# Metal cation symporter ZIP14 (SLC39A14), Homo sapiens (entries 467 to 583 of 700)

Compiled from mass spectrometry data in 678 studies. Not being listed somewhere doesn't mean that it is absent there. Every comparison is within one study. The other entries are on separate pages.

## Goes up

- human gingival fibroblasts cultured in vitro | HSV-1 infection 36 h vs 0 h | 2.2-fold (n=3)
- human gingival fibroblasts cultured in vitro | HSV-1 infection 48 h vs 0 h | 2-fold (n=3)
- human gingival fibroblasts cultured in vitro | HSV-1 infection 72 h vs 0 h | 2.1-fold (n=3)
- human H1944 lung adenocarcinoma cells grown after hormone deprivation | hydrocortisone (2.75 µM, 48 h) vs vehicle | 2.1-fold (n=3)
- human HCCLM3 hepatocellular carcinoma cells | TGFB1 (10 ng/mL, 48 h) vs untreated | 1.6-fold (n=3)
- human Flp-In T-REx HEK293 cells inducibly expressing V5-FLAG-tagged GCase or empty vector | E326K GCase overexpression vs empty vector | 1.4-fold (n=2)
- human Flp-In T-REx HEK293 cells inducibly expressing V5-FLAG-tagged GCase or empty vector | L444P GCase overexpression vs empty vector | 1.9-fold (n=2)
- human HEK293T cells | cPDS vs untreated | 1.8-fold (n=5)
- human HEK293T cells | ATP5PD knockout vs wild type | 1.6-fold (n=3)
- human induced pluripotent stem cells undergoing hepatogenic differentiation | day 12 of hepatogenic differentiation vs day 0 undifferentiated | 2.1-fold (n=4)
- human induced pluripotent stem cells undergoing hepatogenic differentiation | day 12 of HC3X differentiation vs day 0 undifferentiated | 3.1-fold (n=4)
- human induced pluripotent stem cells undergoing hepatogenic differentiation | day 20 of HC3X differentiation vs day 0 undifferentiated | 2.9-fold (n=4)
- human HepG2 cells | simvastatin (25 µM, 48 h) vs vehicle control | 2.6-fold (n=3, technical repeats)
- human HFF-1 foreskin fibroblasts | HCMV infection (72 h) vs mock, in wild-type cells | 1.6-fold (n=4)
- human HFFF-TERT fibroblasts | MG132 (from 2 h after infection) vs no MG132, in vaccinia virus infection at 12 h | 1.6-fold (n=3)
- human HT-29 colorectal adenocarcinoma cells | 50 µM mitragynine (24 h) vs DMSO vehicle | 2.6-fold (n=5)
- small extracellular vesicles from the supernatant of human iPSC-derived astrocytes | TNFα and IL-1β stimulation (14 days) vs unstimulated | 2.9-fold (n=5)
- human induced pluripotent stem cells differentiated into keratinocytes in culture | passage 0 vs day 17 of differentiation | 2.5-fold (n=5)
- human Ff-I01 iPSCs differentiated into hepatocyte-like cells in 2D culture | day 11 of differentiation vs day 0 iPSCs | 3-fold (n=3)
- human Ff-I01 iPSCs differentiated into hepatocyte-like cells in 2D culture | day 13 of differentiation vs day 0 iPSCs | 7.3-fold (n=3)
- human Ff-I01 iPSCs differentiated into hepatocyte-like cells in 2D culture | day 17 of differentiation vs day 0 iPSCs | 20-fold (n=2)
- human Ff-I01 iPSCs differentiated into hepatocyte-like cells in 2D culture | day 21 of differentiation vs day 0 iPSCs | 12-fold (n=3)
- human jejunal enteroids derived from adult stem cells | basal-out suspension culture vs Matrigel culture, both in differentiation medium for 6 days | 2.7-fold (n=4)
- human jejunal enteroids derived from adult stem cells | apical-out suspension culture vs Matrigel culture, both in differentiation medium for 6 days | 2.3-fold (n=4)
- human JeKo-1 mantle cell lymphoma cells with CRISPR activation | CTL019 CAR-T cells (3 days) vs no CAR-T cells, non-targeting control | 1.5-fold (n=3)
- lysosomes isolated by Lyso-IP from human K562 CRISPRi cells (total lysosomal extract) | ATP6V1E1 knockdown vs non-targeting control | 2.4-fold (n=3)
- human K562 chronic myeloid leukemia cells and their imatinib-resistant derivative ImR | imatinib-resistant ImR vs parental K562, both drug-free | 1.3-fold (n=4)
- fresh-frozen tumour tissue from patients with liver or bile duct cancers | hepatocellular carcinoma vs intrahepatic cholangiocarcinoma on normal liver | 4.5-fold (n=6)
- human LNCaP prostate cancer cells vs human RWPE-1 benign prostate epithelial cells | LNCaP prostate cancer cells vs benign RWPE-1 cells, both in MEM | 2.9-fold (n=3)
- IL-2 expanded human MAIT cells isolated from blood and cultured | stimulation (anti-CD3/CD28, IL-12, IL-18, 18 h) vs IL-2 only | 4-fold (n=4)
- human MDA-MB-231 triple-negative breast cancer cells | TR-57 (150 nM, 48 h) vs DMSO vehicle | 1.5-fold (n=11)
- primary human myotubes differentiated in culture from skeletal muscle myoblasts in serum-free medium | IGF1 supplementation vs none, day 10 of differentiation | 2.5-fold (n=4)
- human NCI-H1944 lung adenocarcinoma cells | IFN-γ (48 h) vs no IFN-γ, both with negative control siRNA | 1.4-fold (n=3)
- human NCI-H1944 lung adenocarcinoma cells | IFN-γ (48 h) vs no IFN-γ, both with PTP4A1 siRNA | 1.4-fold (n=3)
- human OCI-Ly18 diffuse large B cell lymphoma cells | DOT1L inhibitor plus EZH2 inhibitor vs DMSO | 1.8-fold (n=4)
- human OV81.2 ovarian cancer cells | wheldone (1 µM, 24 h) vs DMSO | 1.6-fold (n=3)
- human pancreatic ductal adenocarcinoma cells | sotorasib plus JWJ-01-306 vs sotorasib alone (5 days) | 1.5-fold (n=3)
- human PC3 prostate cancer cells vs human RWPE-1 benign prostate epithelial cells | PC3 prostate cancer cells vs benign RWPE-1 cells, both in MEM | 2.3-fold (n=3)
- human ReNcell neural stem cells differentiated into neurons | day 8 vs day 0 of neuronal induction, 3D culture | 1.4-fold (n=2)
- human ReNcell neural stem cells differentiated into neurons | day 18 vs day 0 of neuronal induction, 3D culture | 1.5-fold (n=2)
- human induced pluripotent stem cell-derived retinal pigment epithelium monolayers | 12 h after enzymatic dissociation vs undissociated monolayer | 1.7-fold (n=3)
- human induced pluripotent stem cell-derived retinal pigment epithelium monolayers | 48 h after enzymatic dissociation vs undissociated monolayer | 2-fold (n=3)
- in vitro differentiated human SGBS adipocytes | 10 µM TBBPA vs DMSO (8 days) | 3.1-fold (n=4)
- in vitro differentiated human SGBS adipocytes | 10 µM TCBPA vs DMSO (8 days) | 1.8-fold (n=4)
- human SH-SY5Y neuroblastoma cells | differentiation for 10 days vs undifferentiated, wild type | 1.7-fold (n=3)
- full-thickness skin biopsies from leg wounds of healthy older adults | 2 days after wounding vs 1 day after wounding | 3.2-fold (n=14)
- full-thickness skin biopsies from leg wounds of healthy older adults | 7 days after wounding vs 1 day after wounding | 2.1-fold (n=14)
- human SK-N-BE2 neuroblastoma cells | VZV infection (22 h) vs uninfected | 1.7-fold (n=4)
- human SK-N-BE2 neuroblastoma cells | VZV infection (30 h) vs uninfected | 1.6-fold (n=4)
- in vitro stimulated primary human T cells | chronic vs acute stimulation at day 6 | 5.4-fold (n=3)
- in vitro stimulated primary human T cells | chronic vs acute stimulation at day 8 | 9.5-fold (n=3)
- PMA-differentiated human THP-1 cells expressing dCas9-KRAB (CRISPRi) | LPS (100 ng/ml, 8 h) vs unstimulated | 1.9-fold (n=6)
- small extracellular vesicles from human triple-negative breast cancer cells | chloroquine vs untreated | 1.3-fold (n=3)
- small extracellular vesicles from human triple-negative breast cancer cells | chloroquine vs untreated, both in MAP1LC3B knockout | 1.5-fold (n=2)
- human U251 glioblastoma cells under continuous temozolomide treatment | temozolomide for 6 days vs untreated | 1.9-fold (n=5)
- culture supernatant of human U937 cells | TNF plus Smac mimetic plus IDN-6556 (3 h) vs untreated | quantified only in necroptosis 3h (n=4)
- culture supernatant of human U937 cells | IDN-6556 added to TNF plus Smac mimetic (3 h) | quantified only in necroptosis 3h (n=4)
- primary human umbilical vein endothelial cells (HUVEC) | 1 mM glyoxal (48 h) vs untreated | 1.7-fold (n=4)
- human UM-Chor1 chordoma cells expressing Cas9 | TBXT-inhibiting DARPin D4 vs control DARPin E3_5, both with non-targeting sgRNA | 1.5-fold (n=3)
- human UM-Chor1 chordoma cells expressing Cas9 | TBXT-inhibiting DARPin D4 vs control DARPin E3_5, both with IGFBP3 knockout | 1.5-fold (n=3)

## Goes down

- human A431 epidermoid carcinoma cells | gefitinib (48 h) vs untreated, both with control siRNA | 1.4-fold (n=3)
- human acute myeloid leukaemia cells | TGS1 knockdown vs control shRNA | 2.5-fold (n=3)
- extracellular vesicles isolated from human amniotic fluid | term vs second trimester gestation | 4.6-fold (n=6)
- human ASC/TERT1 adipose-derived mesenchymal stem cells carrying an empty vector | osteogenic induction for 14 days vs growth medium (day 0), mock control cells | 2.2-fold (n=3)
- chromatin fraction of human BLaER1 cells | 24 h after induction vs uninduced, both DMSO vehicle | 1.8-fold (n=3)
- primary normal human bronchial epithelial cells (NHBE) grown in culture | SARS-CoV-2 infection vs mock, both vehicle-treated | 2.1-fold (n=6)
- human C3A hepatocellular carcinoma cells | 3D culture vs 2D culture | 1.6-fold (n=3)
- human cerebral organoids derived from stem cells | day 25 vs day 0 of differentiation | 2.3-fold (n=4)
- human cerebral organoids derived from stem cells | day 43 vs day 0 of differentiation | 3.1-fold (n=4)
- human cerebral organoids derived from stem cells | day 70 vs day 0 of differentiation | 3-fold (n=4)
- human cerebral organoids derived from stem cells | day 120 vs day 0 of differentiation | 2.9-fold (n=4)
- human CHLA-10 Ewing sarcoma cells with doxycycline-inducible EWSR1-FLI1 shRNA | doxycycline-induced EWSR1-FLI1 knockdown vs untreated | 2.2-fold (n=3)
- human CHLA-25 Ewing sarcoma cells with doxycycline-inducible EWSR1-ERG shRNA | doxycycline-induced EWSR1-ERG knockdown vs untreated | 2.7-fold (n=3)
- 10-week cortical organoids differentiated from human induced pluripotent stem cells vs human induced pluripotent stem cells (UCLiOO017-A-1 line) | cortical organoids (IDMA medium) vs undifferentiated iPSCs | quantified only in iPSC (n=3)
- 10-week cortical organoids differentiated from human induced pluripotent stem cells vs human induced pluripotent stem cells (UCLiOO017-A-1 line) | cortical organoids (BrainPhys medium) vs undifferentiated iPSCs | 5.3-fold (n=3)
- cultured human cells (FamC set) | Torin vs DMSO | 1.3-fold (n=4)
- human neural stem cells differentiated in culture for 14 days vs human neural stem cells in culture | 14 days of differentiation (PBS) vs undifferentiated | 1.8-fold (n=3)
- adipocytes differentiated in culture from stromal vascular fraction cells of human subcutaneous adipose tissue | rosiglitazone vs solvent control | 2.3-fold (n=7)
- embryoid bodies differentiated from human hi12 iPSCs vs human hi12 induced pluripotent stem cells | embryoid bodies vs iPSCs | 3.1-fold (n=3)
- embryoid bodies differentiated from human H9 embryonic stem cells vs human H9 embryonic stem cells | embryoid body differentiation vs undifferentiated stem cells | 1.9-fold (n=3)
- embryoid bodies differentiated from human HS980 embryonic stem cells vs human HS980 embryonic stem cells | embryoid body differentiation vs undifferentiated stem cells | 2-fold (n=3)
- microdissected parenchymal regions of pancreas from pancreatic ductal adenocarcinoma patients | neoplastic parenchyma vs histologically healthy acinar parenchyma | 4.2-fold (n=9)
- patient-derived human glioblastoma stem cells | LAMP2A knockdown vs control | 7.2-fold (n=4)
- human HCT116 colon cancer cells | 20 µM berberine vs DMSO control | 2.1-fold (n=3, technical repeats)
- human HEK293 cells | MRPS27 knockout vs wild type | 1.7-fold (n=4)
- human HEK293 cells | MRPS31 knockout vs wild type | 3.8-fold (n=4)
- CD34-positive hematopoietic stem cells from mobilized peripheral blood of healthy donors, expanded in vitro | 14 days on 2D polystyrene vs day 0 | 3.7-fold (n=4)
- CD34-positive hematopoietic stem cells from mobilized peripheral blood of healthy donors, expanded in vitro | 14 days on 3D PDMS scaffolds vs day 0 | 3.6-fold (n=4)
- hepatic progenitor cells (day 9 of differentiation) derived from human embryonic stem cells | HNF4A DNA-binding domain deletion vs wild type, at day 9 | 9.2-fold (n=4)
- immature hepatocytes (day 16 of differentiation) derived from human embryonic stem cells | HNF4A DNA-binding domain deletion vs wild type, at day 16 | 3-fold (n=4)
- polysomes isolated from human Huh7 cells | poliovirus (4 h) vs mock | 2.4-fold (n=3)
- proliferative early-passage human IMR90 lung fibroblasts | Inflachromene (5 days) vs untreated | 1.7-fold (n=3)
- human hiPSC-derived Ngn2-induced neurons vs human hiPSCs | Ngn2-induced neurons (18 days) vs hiPSCs | 1.9-fold (n=2)
- H9 human embryonic stem cells differentiating into induced neurons by NGN2 induction | day 1 vs day 0 of neuronal differentiation | 1.8-fold (n=2)
- H9 human embryonic stem cells differentiating into induced neurons by NGN2 induction | day 2 vs day 0 of neuronal differentiation | 2.8-fold (n=2)
- H9 human embryonic stem cells differentiating into induced neurons by NGN2 induction | day 4 vs day 0 of neuronal differentiation | 5.9-fold (n=2)
- H9 human embryonic stem cells differentiating into induced neurons by NGN2 induction | day 6 vs day 0 of neuronal differentiation | 7.8-fold (n=2); this study has 3 more such comparisons
- human iPSC-derived NGN2-induced glial-free excitatory neurons (igNeurons) differentiated from iPSCs | 9 days of differentiation vs undifferentiated iPSCs | 4.1-fold (n=3)
- human iPSC-derived NGN2-induced glial-free excitatory neurons (igNeurons) differentiated from iPSCs | day 40 neurons vs undifferentiated iPSCs | 3.9-fold (n=3)
- human iPSC-derived cells carrying doxycycline-inducible NGN2, cultured feeder-free | day 7 of neuronal induction vs undifferentiated iPSCs | 8.9-fold (n=3)
- human iPSC-derived cells carrying doxycycline-inducible NGN2, cultured feeder-free | day 14 of neuronal induction vs undifferentiated iPSCs | 6.8-fold (n=3)
- human iPSC-derived endothelial cells vs human induced pluripotent stem cells | iPSC-derived endothelial cells (day 21) vs undifferentiated iPSCs | 6.3-fold (n=3)
- human induced pluripotent stem cells differentiated into keratinocytes in culture | day 17 of differentiation vs day 0 | 5.5-fold (n=5)
- human KOLF2.1J iPSCs differentiated into neurons in culture | day 3 of neuronal differentiation vs undifferentiated iPSCs | 6.9-fold (n=5)
- human KOLF2.1J iPSCs differentiated into neurons in culture | day 7 of neuronal differentiation vs undifferentiated iPSCs | 7-fold (n=5)
- human KOLF2.1J iPSCs differentiated into neurons in culture | day 14 of neuronal differentiation vs undifferentiated iPSCs | 14-fold (n=5)
- human KOLF2.1J iPSCs differentiated into neurons in culture | day 21 of neuronal differentiation vs undifferentiated iPSCs | quantified only in day 0 (n=5)
- human KOLF2.1J iPSCs differentiated into neurons in culture | day 28 of neuronal differentiation vs undifferentiated iPSCs | quantified only in day 0 (n=5)
- human NGN3-inducible iPSC-derived neurons (NGN3m line) differentiated in culture | day 1 vs day 0 of doxycycline-induced NGN3 differentiation | quantified only in Day 0 (n=3)
- human NGN3-inducible iPSC-derived neurons (NGN3m line) differentiated in culture | day 3 vs day 0 of doxycycline-induced NGN3 differentiation | quantified only in Day 0 (n=3)
- human NGN3-inducible iPSC-derived neurons (NGN3m line) differentiated in culture | day 5 vs day 0 of doxycycline-induced NGN3 differentiation | quantified only in Day 0 (n=3)
- immortalized human KM155C25 skeletal muscle satellite cells | differentiation day 1 (24 h) vs proliferating myoblasts (day -1) | 1.4-fold (n=3)
- immortalized human KM155C25 skeletal muscle satellite cells | differentiation day 2 (48 h) vs proliferating myoblasts (day -1) | 1.5-fold (n=3)
- liver tissue from patients with hepatocellular carcinoma | hepatocellular carcinoma tumor vs adjacent non-tumor tissue | 2.1-fold (n=124)
- liver tissue of hepatocellular carcinoma patients | hepatocellular carcinoma tumor vs matched adjacent non-tumor tissue | 1.8-fold (n=8)
- formalin-fixed paraffin-embedded liver tissue from patients with hepatocellular carcinoma | lymphocyte-rich hepatocellular carcinoma vs adjacent normal tissue | 1.9-fold (n=13)
- human LNCaP cells grown in charcoal-stripped serum medium | 10 nM R1881 vs ethanol vehicle | 1.6-fold (n=3)